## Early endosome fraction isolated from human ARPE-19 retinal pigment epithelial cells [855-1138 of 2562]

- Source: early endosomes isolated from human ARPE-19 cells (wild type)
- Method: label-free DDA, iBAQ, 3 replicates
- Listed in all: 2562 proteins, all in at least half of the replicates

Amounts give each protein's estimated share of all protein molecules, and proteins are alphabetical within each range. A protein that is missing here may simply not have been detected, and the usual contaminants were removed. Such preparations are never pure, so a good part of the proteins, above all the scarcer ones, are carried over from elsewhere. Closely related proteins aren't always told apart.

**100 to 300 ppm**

| Gene | Protein name | Usual location |
| --- | --- | --- |
| ABHD12 | Lysophosphatidylserine lipase ABHD12 | endoplasmic reticulum |
| ACP2 | Lysosomal acid phosphatase | lysosome |
| ACSL1 | Long-chain-fatty-acid--CoA ligase 1 | mitochondrion and peroxisome |
| ADAM10 | Disintegrin and metalloproteinase domain-containing protein 10 | cell membrane and Golgi |
| ANTXR2 | Anthrax toxin receptor |  |
| ATP5F1A | ATP synthase F(1) complex subunit alpha, mitochondrial | mitochondrion and cell membrane |
| C1GALT1 | Glycoprotein-N-acetylgalactosamine 3-beta-galactosyltransferase 1 | membrane |
| C1GALT1C1 | C1GALT1-specific chaperone 1 | membrane |
| CDIPT | CDP-diacylglycerol--inositol 3-phosphatidyltransferase | endoplasmic reticulum and cell membrane |
| COMT | Catechol O-methyltransferase | cytoplasm and cell membrane |
| CTSA | Lysosomal protective protein | lysosome |
| DKFZp686J1372 | Epididymis luminal protein 189 |  |
| DMD | Dystrophin | cell membrane and sarcolemma |
| EPB41 | Protein 4.1 | cytoplasm and cytoskeleton |
| EPB41L5 | Band 4.1-like protein 5 | cytoplasm and cell junction |
| ERLIN1 | Erlin-1 | endoplasmic reticulum |
| ERP29 | Endoplasmic reticulum resident protein 29 | endoplasmic reticulum and melanosome |
| EVA1A | Protein eva-1 homolog A | endoplasmic reticulum and lysosome |
| EXOC3 | Exocyst complex component 3 | cytoplasm and perinuclear region |
| FIS1 | Mitochondrial fission 1 protein | mitochondrion and peroxisome |
| FSTL1 | Follistatin-related protein 1 | secreted |
| GABARAP | Gamma-aminobutyric acid receptor-associated protein | cytoplasmic vesicle and autophagosome membrane |
| GABARAPL2 | Gamma-aminobutyric acid receptor-associated protein-like 2 | cytoplasmic vesicle and autophagosome |
| GIPC1 | PDZ domain-containing protein GIPC1 | cytoplasm and membrane |
| GLT8D1 | Glycosyltransferase 8 domain-containing protein 1 | membrane |
| GSK3B | Glycogen synthase kinase-3 beta | cytoplasm and nucleus |
| HLA-G | HLA class I histocompatibility antigen, alpha chain G | cell membrane and endoplasmic reticulum |
| HMOX2 | Heme oxygenase 2 | microsome membrane and endoplasmic reticulum |
| KDSR | 3-ketodihydrosphingosine reductase | endoplasmic reticulum |
| KIAA2013 | Uncharacterized protein KIAA2013 | membrane |
| LGALS8 | Galectin-8 | cytoplasmic vesicle and cytoplasm |
| LSS | Lanosterol synthase | endoplasmic reticulum |
| MSMO1 | Methylsterol monooxygenase 1 | endoplasmic reticulum |
| MTHFD1 | C-1-tetrahydrofolate synthase, cytoplasmic | cytoplasm |
| NAMPT | Nicotinamide phosphoribosyltransferase | nucleus and cytoplasm |
| NEO1 | Neogenin | cell membrane |
| ORMDL3 | ORM1-like protein 3 | endoplasmic reticulum |
| PAG1 | Phosphoprotein associated with glycosphingolipid-enriched microdomains 1 | cell membrane |
| PGM5 | Phosphoglucomutase-like protein 5 | cell junction and adherens junction |
| PODXL2 | Podocalyxin-like protein 2 | membrane |
| PPP1CC | Serine/threonine-protein phosphatase PP1-gamma catalytic subunit | cytoplasm and nucleus |
| PRPS1/PRPS2 | Ribose-phosphate pyrophosphokinase 1 |  |
| RAP2C | Ras-related protein Rap-2c | cytoplasm and recycling endosome membrane |
| RND3 | Rho-related GTP-binding protein RhoE | Golgi |
| RPS5 | Small ribosomal subunit protein uS7 | cytoplasm and nucleus |
| SCCPDH | Saccharopine dehydrogenase-like oxidoreductase |  |
| SLC11A2 | Natural resistance-associated macrophage protein 2 | early endosome membrane and apical cell membrane |
| SLC16A7 | Monocarboxylate transporter 2 | cell membrane and basolateral cell membrane |
| SLC17A5 | Sialin | basolateral cell membrane and cytoplasmic vesicle |
| SLC39A7 | Zinc transporter SLC39A7 | endoplasmic reticulum and Golgi |
| SNX8 | Sorting nexin-8 | early endosome membrane |
| SPTLC1 | Serine palmitoyltransferase 1 | endoplasmic reticulum |
| STUB1 | E3 ubiquitin-protein ligase CHIP | cytoplasm and nucleus |
| TCIRG1 | V-type proton ATPase 116 kDa subunit a 3 | membrane |
| TMEM181 | Transmembrane protein 181 | membrane |
| TMEM50A | Transmembrane protein 50A | membrane |
| TMEM63B | Mechanosensitive cation channel TMEM63B | cell membrane and endoplasmic reticulum |
| TMX2 | Thioredoxin-related transmembrane protein 2 | endoplasmic reticulum and mitochondrion |
| TMX3 | Protein disulfide-isomerase TMX3 | endoplasmic reticulum |
| TOR1AIP2 | Torsin-1A-interacting protein 2 | endoplasmic reticulum and nucleus |
| TPD52L2 | Tumor protein D54 |  |
| VAMP4 | Vesicle-associated membrane protein 4 | Golgi |

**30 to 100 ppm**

| Gene name | Name | Usual location |
| --- | --- | --- |
| ABI1 | Abl interactor 1 | cytoplasm and nucleus |
| ACAA1 | 3-ketoacyl-CoA thiolase, peroxisomal | peroxisome |
| ACLY | ATP-citrate synthase | cytoplasm and cytosol |
| ACP1 | Low molecular weight phosphotyrosine protein phosphatase | cytoplasm |
| ACVR1 | Activin receptor type-1 | membrane |
| AFDN | Afadin |  |
| AGRN | Agrin | secreted and extracellular space |
| AIDA | Axin interactor, dorsalization-associated protein |  |
| ANP32A | Acidic leucine-rich nuclear phosphoprotein 32 family member A | nucleus and cytoplasm |
| AP1S2 | AP-1 complex subunit sigma-2 | Golgi and cytoplasmic vesicle membrane |
| APEX1 | DNA repair nuclease/redox regulator APEX1 | nucleus and nucleolus |
| APH1B | Gamma-secretase subunit APH-1B | membrane |
| ARFIP2 | Arfaptin-2 | Golgi |
| ARPC5 | Actin-related protein 2/3 complex subunit 5 | cytoplasm and cytoskeleton |
| ATP11A | Phospholipid-transporting ATPase IH | cell membrane and early endosome |
| ATP11C | Phospholipid-transporting ATPase IG | cell membrane and endoplasmic reticulum |
| ATP5F1D | ATP synthase F(1) complex subunit delta, mitochondrial | mitochondrion |
| B3GALT6 | Beta-1,3-galactosyltransferase 6 | Golgi |
| BAG2 | BAG family molecular chaperone regulator 2 |  |
| BRI3 | Membrane protein BRI3 | lysosome and cytoplasm |
| CAB39 | Calcium-binding protein 39 | cytoplasm |
| CAVIN2 | Caveolae-associated protein 2 | cytoplasm and cytosol |
| CCDC93 | Coiled-coil domain-containing protein 93 | early endosome |
| CCN2 | CCN family member 2 | secreted and extracellular space |
| CCN3 | CCN family member 3 | secreted and cytoplasm |
| CCT5 | T-complex protein 1 subunit epsilon | cytoplasm and cytoskeleton |
| CCT8 | T-complex protein 1 subunit theta | cytoplasm and cytoskeleton |
| CCZ1/CCZ1B | Vacuolar fusion protein CCZ1 homolog | lysosome |
| CDIP1 | Cell death-inducing p53-target protein 1 | late endosome membrane and lysosome |
| CERS2 | Ceramide synthase 2 | endoplasmic reticulum |
| CHID1 | Chitinase domain-containing protein 1 | secreted and lysosome |
| CLMP | CXADR-like membrane protein | cell junction and tight junction |
| CLN3 | Battenin | lysosome and late endosome |
| CLTC | Clathrin heavy chain 1 | cytoplasmic vesicle membrane and membrane |
| CLU | Clusterin | secreted and cytoplasm |
| CNNM3 | Metal transporter CNNM3 | cell membrane |
| COL18A1 | Collagen alpha-1(XVIII) chain | secreted and extracellular space |
| COMMD3 | COMM domain-containing protein 3 | cytoplasm and nucleus |
| COTL1 | Coactosin-like protein | cytoplasm and cytoskeleton |
| CST3 | Cystatin-C | secreted |
| CTNS | Cystinosin | lysosome and melanosome membrane |
| CTSK | Cathepsin K | lysosome and secreted |
| CYFIP2 | Cytoplasmic FMR1-interacting protein 2 | cytoplasm and nucleus |
| DAB2 | Disabled homolog 2 | cytoplasm and cytoplasmic vesicle |
| DBNL | Drebrin-like protein | cytoplasm and cytoskeleton |
| DKK3 | Dickkopf-related protein 3 | secreted |
| DNAJC10 | DnaJ homolog subfamily C member 10 | endoplasmic reticulum |
| DNASE1L1 | Deoxyribonuclease-1-like 1 | endoplasmic reticulum |
| ECI2 | Enoyl-CoA delta isomerase 2 | mitochondrion and peroxisome |
| EEF1D | Elongation factor 1-delta | nucleus |
| EFEMP1 | EGF-containing fibulin-like extracellular matrix protein 1 | secreted and extracellular space |
| EFR3A | Protein EFR3 homolog A | cell membrane and cytoplasm |
| ELOVL1 | Very long chain fatty acid elongase 1 | endoplasmic reticulum |
| EMC6 | ER membrane protein complex subunit 6 | endoplasmic reticulum |
| EMC8 | ER membrane protein complex subunit 8 | endoplasmic reticulum |
| ENAH | Protein enabled homolog | cytoplasm and cytoskeleton |
| ENPP1 | Ectonucleotide pyrophosphatase/phosphodiesterase family member 1 | cell membrane and basolateral cell membrane |
| ERBIN | Erbin | cell junction and hemidesmosome |
| ERG28 | Ergosterol biosynthetic protein 28 homolog | endoplasmic reticulum |
| EXOC2 | Exocyst complex component 2 | midbody and midbody ring |
| EXOC5 | Exocyst complex component 5 | cytoplasm and midbody |
| EXOC7 | Exocyst complex component 7 | cytoplasm and cytosol |
| FAM174A | Membrane protein FAM174A | membrane |
| FAM3A | Protein FAM3A | secreted |
| FIBP | Acidic fibroblast growth factor intracellular-binding protein | nucleus and endomembrane system |
| FKBP3 | Peptidyl-prolyl cis-trans isomerase FKBP3 | nucleus |
| FLVCR1 | Choline/ethanolamine transporter FLVCR1 | cell membrane and mitochondrion |
| FPR3 | N-formyl peptide receptor 3 | cell membrane |
| FUT8 | Alpha-(1,6)-fucosyltransferase | Golgi |
| GALNT10 | Polypeptide N-acetylgalactosaminyltransferase 10 | Golgi |
| GDI2 | Rab GDP dissociation inhibitor beta | cytoplasm and membrane |
| GLB1 | Beta-galactosidase | lysosome and cytoplasm |
| GOLM2 | Protein GOLM2 | membrane |
| GPAT3 | Glycerol-3-phosphate acyltransferase 3 | endoplasmic reticulum |
| GPM6A | Neuronal membrane glycoprotein M6-a | cell membrane and cell projection |
| HARS1 | Histidine--tRNA ligase, cytoplasmic | cytoplasm |
| HLA-C | HLA class I histocompatibility antigen, C alpha chain | cell membrane and endoplasmic reticulum |
| HMOX1 | Heme oxygenase 1 | endoplasmic reticulum |
| HNRNPU | Heterogeneous nuclear ribonucleoprotein U | nucleus and chromosome |
| HPCAL1/HPCA | Hippocalcin-like protein 1 | membrane |
| HSP90AA1 | Heat shock protein HSP 90-alpha | nucleus and cytoplasm |
| IMPDH2 | Inosine-5'-monophosphate dehydrogenase 2 | cytoplasm and nucleus |
| INSR | Insulin receptor | cell membrane and late endosome |
| ITGA7 | Integrin alpha-7 |  |
| JAGN1 | Protein jagunal homolog 1 | endoplasmic reticulum |
| JAK1 | Tyrosine-protein kinase JAK1 | endomembrane system |
| JTB | Protein JTB | membrane and mitochondrion |
| JUP | Junction plakoglobin | cell junction and adherens junction |
| KCTD8 | BTB/POZ domain-containing protein KCTD8 | presynaptic cell membrane and postsynaptic cell membrane |
| KIF5B | Kinesin-1 heavy chain | cytoplasm and cytoskeleton |
| LAMC1 | Laminin subunit gamma-1 | secreted and extracellular space |
| LGALS1 | Galectin-1 | secreted and extracellular space |
| LLGL1 | Lethal(2) giant larvae protein homolog 1 | early endosome membrane and Golgi |
| LRATD2 | Protein LRATD2 |  |
| LRP10 | Low-density lipoprotein receptor-related protein 10 | membrane and coated pit |
| LRPAP1 | Alpha-2-macroglobulin receptor-associated protein | rough endoplasmic reticulum lumen and endoplasmic reticulum |
| LRRC57 | Leucine-rich repeat-containing protein 57 | membrane |
| LRRN1 | Leucine-rich repeat neuronal protein 1 | membrane |
| LSR | Lipolysis-stimulated lipoprotein receptor | cell membrane and cell junction |
| MAN1A2 | Mannosyl-oligosaccharide 1,2-alpha-mannosidase IB | Golgi |
| MANEAL | Glycoprotein endo-alpha-1,2-mannosidase-like protein | Golgi |
| MANF | Mesencephalic astrocyte-derived neurotrophic factor | secreted and endoplasmic reticulum |
| MARVELD1 | MARVEL domain-containing protein 1 | cell membrane and cytoplasm |
| MDH1 | Malate dehydrogenase, cytoplasmic | cytoplasm and cytosol |
| MEGF9 | Multiple epidermal growth factor-like domains protein 9 | membrane |
| MESD | LRP chaperone MESD | endoplasmic reticulum |
| MGAT1 | Alpha-1,3-mannosyl-glycoprotein 2-beta-N-acetylglucosaminyltransferase | Golgi and cytoplasm |
| MT-CO2 | Cytochrome c oxidase subunit 2 | mitochondrion |
| MT2A/MT1X/MT1G | Metallothionein-2 |  |
| MXRA7 | Matrix-remodeling-associated protein 7 | membrane |
| MYH10 | Myosin-10 | cell projection and lamellipodium |
| MYLK | Myosin light chain kinase, smooth muscle | cytoplasm and cell projection |
| MYO1B | Unconventional myosin-Ib |  |
| MYO1D | Unconventional myosin-Id | cytoplasm and perikaryon |
| NCKAP1 | Nck-associated protein 1 | cell membrane and cell projection |
| NDFIP2 | NEDD4 family-interacting protein 2 | endosome membrane and Golgi |
| NECTIN3 | Nectin-3 | cell membrane and postsynaptic cell membrane |
| NSDHL | Sterol-4-alpha-carboxylate 3-dehydrogenase, decarboxylating | endoplasmic reticulum and lipid droplet |
| OSTC | Oligosaccharyltransferase complex subunit OSTC | endoplasmic reticulum and membrane |
| PAM | Peptidyl-glycine alpha-amidating monooxygenase | cytoplasmic vesicle and secretory vesicle membrane |
| PDCD10 | Programmed cell death protein 10 | cytoplasm and Golgi |
| PEX14 | Peroxisomal membrane protein PEX14 | peroxisome |
| PHB1 | Prohibitin 1 | mitochondrion and nucleus |
| PIP4P2 | Type 2 phosphatidylinositol 4,5-bisphosphate 4-phosphatase | late endosome membrane and lysosome |
| PIP5K1A/PIPSL | Phosphatidylinositol 4-phosphate 5-kinase type-1 alpha | cell membrane and cytoplasm |
| PKN2 | Serine/threonine-protein kinase N2 | cytoplasm and nucleus |
| PLAUR | Urokinase plasminogen activator surface receptor | cell membrane and cell projection |
| PLD3 | 5'-3' exonuclease PLD3 | endoplasmic reticulum and lysosome |
| PLEC | Plectin | cytoplasm and cytoskeleton |
| PLEKHA5 | Pleckstrin homology domain-containing family A member 5 | cytoplasm |
| PLEKHA7 | Pleckstrin homology domain-containing family A member 7 |  |
| PLSCR4 | Phospholipid scramblase 4 | cell membrane and nucleus |
| POMGNT1 | Protein O-linked-mannose beta-1,2-N-acetylglucosaminyltransferase 1 | Golgi |
| PPIC | Peptidyl-prolyl cis-trans isomerase C | cytoplasm |
| PPL | Periplakin | cell junction and desmosome |
| PPP1R12A | Protein phosphatase 1 regulatory subunit 12A | cytoplasm and cytoskeleton |
| PRDX6 | Peroxiredoxin-6 | cytoplasm and lysosome |
| PROS1 | Vitamin K-dependent protein S | secreted |
| PTPRE | Receptor-type tyrosine-protein phosphatase epsilon | cell membrane and cytoplasm |
| PTPRJ | Receptor-type tyrosine-protein phosphatase eta | cell membrane and cell projection |
| PTPRM | Receptor-type tyrosine-protein phosphatase mu | cell membrane |
| PTRH2 | Peptidyl-tRNA hydrolase 2, mitochondrial | mitochondrion |
| RAB11A | Ras-related protein Rab-11A | cell membrane and endosome membrane |
| RAB29 | Ras-related protein Rab-7L1 | cell membrane and cytoplasm |
| RAB2B | Ras-related protein Rab-2B | cell membrane and endoplasmic reticulum |
| RAB33A | Ras-related protein Rab-33A | cell membrane |
| RAC2 | Ras-related C3 botulinum toxin substrate 2 | cytoplasm |
| RACK1 | Small ribosomal subunit protein RACK1 | cell membrane and cytoplasm |
| RCN2 | Reticulocalbin-2 | endoplasmic reticulum |
| RDH14 | Retinol dehydrogenase 14 |  |
| RECK | Reversion-inducing cysteine-rich protein with Kazal motifs | cell membrane |
| RHOB | Rho-related GTP-binding protein RhoB | late endosome membrane and cell membrane |
| RHOC | Rho-related GTP-binding protein RhoC | cell membrane and cleavage furrow |
| RNF121 | E3 ubiquitin ligase RNF121 | endoplasmic reticulum |
| ROCK2 | Rho-associated protein kinase 2 | cytoplasm and cell membrane |
| RPL26L1 | Ribosomal protein uL24-like |  |
| RPL36A | Large ribosomal subunit protein eL42 | cytoplasm |
| RPL38 | Large ribosomal subunit protein eL38 | cytoplasm |
| RPS10/RPS10P5 | Small ribosomal subunit protein eS10 | cytoplasm and nucleus |
| RPS16 | Small ribosomal subunit protein uS9 | cytoplasm and nucleus |
| RPSA | Small ribosomal subunit protein uS2 | cell membrane and cytoplasm |
| RSU1 | Ras suppressor protein 1 |  |
| RTN1 | Reticulon-1 | endoplasmic reticulum and Golgi |
| RTN3 | Reticulon-3 | endoplasmic reticulum and Golgi |
| SCD | Stearoyl-CoA desaturase | endoplasmic reticulum |
| SCP2 | Sterol carrier protein 2 | peroxisome and cytoplasm |
| SERBP1 | SERPINE1 mRNA-binding protein 1 | cytoplasm and nucleus |
| SFT2D3 | Vesicle transport protein SFT2C | membrane |
| SH3BP4 | SH3 domain-binding protein 4 | membrane and clathrin-coated pit |
| SIRPA/SIRPB1 | Tyrosine-protein phosphatase non-receptor type substrate 1 | membrane |
| SLC30A5 | Proton-coupled zinc antiporter SLC30A5 | Golgi and cytoplasmic vesicle |
| SLC35C1 | GDP-fucose transporter 1 | Golgi |
| SLC35F2 | Solute carrier family 35 member F2 | membrane |
| SLC38A10 | Solute carrier family 38 member 10 | membrane |
| SLC46A3 | Lysosomal proton-coupled steroid conjugate and bile acid symporter SLC46A3 | lysosome |
| SLC52A2 | Solute carrier family 52, riboflavin transporter, member 2 | cell membrane |
| SLC7A11 | Cystine/glutamate transporter | cell membrane and cell projection |
| SLIT3 | Slit homolog 3 protein | secreted |
| SLITRK4 | SLIT and NTRK-like protein 4 | membrane and cell membrane |
| SMPDL3B | Acid sphingomyelinase-like phosphodiesterase 3b | secreted and cell membrane |
| SNAP29 | Synaptosomal-associated protein 29 | cytoplasm and Golgi |
| SNX12 | Sorting nexin-12 | membrane |
| SOAT1 | Sterol O-acyltransferase 1 | endoplasmic reticulum |
| SPNS2 | Sphingosine-1-phosphate transporter SPNS2 | cell membrane and endosome membrane |
| STIM1 | Stromal interaction molecule 1 | cell membrane and endoplasmic reticulum |
| STT3B | Dolichyl-diphosphooligosaccharide--protein glycosyltransferase subunit STT3B | endoplasmic reticulum |
| STX16 | Syntaxin-16 | Golgi and cytoplasm |
| STX2 | Syntaxin-2 | membrane |
| SUSD5 | Sushi domain-containing protein 5 | membrane |
| TAGLN | Transgelin | cytoplasm |
| TAPBP | Tapasin | endoplasmic reticulum |
| TFPI | Tissue factor pathway inhibitor | secreted and microsome membrane |
| TLN2 | Talin-2 | cytoplasm and cell junction |
| TM7SF2 | Delta(14)-sterol reductase TM7SF2 | microsome membrane and endoplasmic reticulum |
| TMCO3 | Transmembrane and coiled-coil domain-containing protein 3 | membrane |
| TMEM237 | Transmembrane protein 237 | membrane and cell projection |
| TMEM256 | Transmembrane protein 256 | membrane |
| TMEM59 | Transmembrane protein 59 | late endosome membrane and lysosome |
| TMEM87A | Transmembrane protein 87A | cell membrane and Golgi |
| TMEM9B | Transmembrane protein 9B | lysosome and early endosome membrane |
| TNFRSF10B | Tumor necrosis factor receptor superfamily member 10B | membrane |
| TNIK | TRAF2 and NCK-interacting protein kinase | nucleus and cytoplasm |
| TOMM22 | Mitochondrial import receptor subunit TOM22 homolog | mitochondrion |
| TPD52L1 | Tumor protein D53 |  |
| TPI1 | Triosephosphate isomerase | cytoplasm |
| TRAM1 | Translocating chain-associated membrane protein 1 | endoplasmic reticulum |
| TRAPPC5 | Trafficking protein particle complex subunit 5 | Golgi and endoplasmic reticulum |
| TSPAN14 | Tetraspanin-14 | cell membrane |
| TTYH3 | Protein tweety homolog 3 | cell membrane |
| TUBB | Tubulin beta chain | cytoplasm and cytoskeleton |
| TXNIP | Thioredoxin-interacting protein | cytoplasm and nucleus |
| UBXN4 | UBX domain-containing protein 4 | endoplasmic reticulum and nucleus |
| VASP | Vasodilator-stimulated phosphoprotein | cytoplasm and cytoskeleton |
| VCL | Vinculin | cell membrane and cell junction |
| VPS26B | Vacuolar protein sorting-associated protein 26B | cytoplasm and membrane |
| VPS26C | Vacuolar protein sorting-associated protein 26C | endosome |
| WASF2 | Actin-binding protein WASF2 | cytoplasm and cytoskeleton |
| WDR45B | WD repeat domain phosphoinositide-interacting protein 3 | preautophagosomal structure and lysosome |
| XRCC6 | X-ray repair cross-complementing protein 6 | nucleus and chromosome |
| YIPF2 | Protein YIPF2 | Golgi and late endosome membrane |
| ZDHHC17 | Palmitoyltransferase ZDHHC17 | Golgi and cytoplasmic vesicle membrane |
| ZFYVE21 | Zinc finger FYVE domain-containing protein 21 | cell junction and focal adhesion |